== Zymomonas mobilis ZMO1603 (Beta-lactamase hydrolase-like protein phosphatase-like domain-containing protein) ==

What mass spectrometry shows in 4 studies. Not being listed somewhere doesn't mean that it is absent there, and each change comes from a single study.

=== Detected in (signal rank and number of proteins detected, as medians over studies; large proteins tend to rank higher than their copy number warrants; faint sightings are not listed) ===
  cultured cells — #1100 of 1500 (1 study)

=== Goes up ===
  oxygen exposure for 15 min vs anaerobic time zero, in Zymomonas mobilis ZM4 cultures in minimal glucose medium: 1.6x (n=3)
  oxygen exposure for 30 min vs anaerobic time zero, in Zymomonas mobilis ZM4 cultures in minimal glucose medium: 2.6x (n=3)
  oxygen exposure for 60 min vs anaerobic time zero, in Zymomonas mobilis ZM4 cultures in minimal glucose medium: 3.1x (n=3)
  oxygen exposure for 120 min vs anaerobic time zero, in Zymomonas mobilis ZM4 cultures in minimal glucose medium: 3.4x (n=3)
  aerobic vs anaerobic growth, rich medium, growth phase, in Zymomonas mobilis ZM4 cells grown in rich medium with glucose: 3.5x (n=3)
  aerobic vs anaerobic growth, rich medium, stationary phase, in Zymomonas mobilis ZM4 cells grown in rich medium with glucose: 4.8x (n=3)
  25% hydrolysate vs minimal medium, in Zymomonas mobilis ZM4 cultures grown anaerobically: 1.9x (n=3)
  50% hydrolysate vs minimal medium, in Zymomonas mobilis ZM4 cultures grown anaerobically: 2.3x (n=3)
  100% hydrolysate vs minimal medium, in Zymomonas mobilis ZM4 cultures grown anaerobically: 2.3x (n=3)
  0.8 M ethanol vs untreated minimal medium, in Zymomonas mobilis ZM4 cultures grown anaerobically: 1.6x (n=3)
  0.15 M isobutanol vs untreated minimal medium, in Zymomonas mobilis ZM4 cultures grown anaerobically: 1.8x (n=4)